Positive-mode metabolite profile of plasma from wild-type mice on a low-fat control diet

Wild-type male and female mice were fed a defined low-fat diet (6% of calories from fat) for eight weeks from weaning age, and plasma was collected at sacrifice. Metabolites were extracted with cold methanol, acetonitrile and water and measured by reversed-phase LC-MS in positive ion mode, which favours amines, amino acids and acylcarnitines.

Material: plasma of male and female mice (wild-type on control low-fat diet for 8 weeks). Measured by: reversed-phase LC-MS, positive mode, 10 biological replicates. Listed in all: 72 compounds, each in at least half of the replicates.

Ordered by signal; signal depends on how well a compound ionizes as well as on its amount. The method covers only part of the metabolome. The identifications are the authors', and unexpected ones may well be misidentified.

Tryptophan; Valine; CAR 2:0; Carnitine; Creatine; Leucine or Isoleucine; Proline; CAR 4:0; Lysine; Choline; Tyrosine; Methionine; Threonine; Histidine; CAR 3:0; Nicotinamide; CAR 6:0; Acetylcholine; Picolinic acid; Citrulline; Ornithine; CAR 14:1; Indole-3-acetaldehyde; trans-4-Hydroxyproline; 5-Hydroxytryptophan; CAR 4:0;OH; N-Formylkynurenine; Cytosine; CAR 16:1; Allantoic acid.
CAR 8:0; CAR 14:0; 5'-Methylthioadenosine; Indoxyl; 5,6-Dihydrouracil; Methionine sulfoxide; Kynurenic acid; CAR 12:0; Pantetheine; Guanine; CAR 10:1; gamma-Glutamylalanine; N-Methylethanolamine phosphate; Cytidine; Guanidoacetic acid; CAR 12:1; CAR 18:2; CAR 5:0;OH; 5-Hydroxyindoleacetic acid; Sphingosine; Xanthine: seen in 7 of 10; Butyric acid; Glutathione; Pyridoxal; CAR 8:1; N1-Acetylspermidine; CAR 5:1; 6-Hydroxykynurenic acid; 2-Oxoarginine; N-Acetylornithine.
Glyceraldehyde 3-phosphate or Dihydroxyacetone phosphate; Glucosamine 1-phosphate; Homocysteine; 2',3'-Cyclic CMP; CAR 4:0;DC; Cysteine; Carnosine; CAR 6:0;DC; Hypotaurine; Homocarnosine; IDP; 10-Formyltetrahydrofolic acid: seen in 7 of 10.

Amino acids such as tryptophan, valine and leucine/isoleucine, together with acetylcarnitine, free carnitine and creatine, give the strongest signals. A series of short-, medium- and long-chain acylcarnitines is detected, reflecting fatty acid transport into mitochondria. Signal strength depends on ionization efficiency, so ranks across compound classes are approximate.